# ALDH2B7 Aldehyde dehydrogenase family 2 member B7, mitochondrial in Arabidopsis thaliana

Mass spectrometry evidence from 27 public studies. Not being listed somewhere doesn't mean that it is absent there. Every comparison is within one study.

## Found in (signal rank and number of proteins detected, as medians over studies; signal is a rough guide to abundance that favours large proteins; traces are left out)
* shoot | rank 980 of 6100 (2 studies, 640 to 1300)
* rosette | rank 910 of 4600 (2 studies, 310 to 1500)
* root | rank 1000 of 4800 (7 studies, 510 to 1600)
* cell suspension culture | rank 1300 of 4800 (1 study)
* seedling | rank 2000 of 5800 (7 studies, 950 to 3200)
* leaf | rank 1800 of 4300 (1 study)
* mature pollen | rank 1900 of 3700 (1 study)
* seed | rank 2900 of 7800 (1 study)
* whole plant | rank 2400 of 4800 (4 studies, 190 to 3200)

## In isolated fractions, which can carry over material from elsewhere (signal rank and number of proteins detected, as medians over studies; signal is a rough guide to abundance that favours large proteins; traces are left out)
* pollen, mitochondria | rank 18 of 880 (1 study)
* hypocotyl, cytosol | rank 610 of 2900 (1 study)

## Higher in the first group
* 150 mM NaCl for 2 days vs untreated, in Col-0 — seedlings of Arabidopsis thaliana Col-0 — 3.3x (n=3)
* var1-1 mutant vs wild type, under cold stress at 12 °C — whole Arabidopsis thaliana plants — 5.2x (n=3)
* light-grown vs dark-grown — Arabidopsis thaliana cell suspension cultures — 1.6x (n=4)

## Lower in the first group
* 72 h white light vs 0 h (etiolated) — whole seedlings of Arabidopsis thaliana Col-0 grown 3 days in the dark — 1.7x (n=3)
* 96 h white light vs 0 h (etiolated) — whole seedlings of Arabidopsis thaliana Col-0 grown 3 days in the dark — 1.7x (n=3)

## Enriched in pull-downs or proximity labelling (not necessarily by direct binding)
* IMTACT affinity-purified vs crude mitochondrial fraction, flower buds — mitochondria from flower buds of Arabidopsis thaliana expressing the IMTACT construct — 2.7x (n=4)
* mRACE pull-down of MTF-labelled mitochondria vs wild-type negative control, seedlings — mRACE affinity purifications from seedlings of Arabidopsis thaliana — 12x (n=4)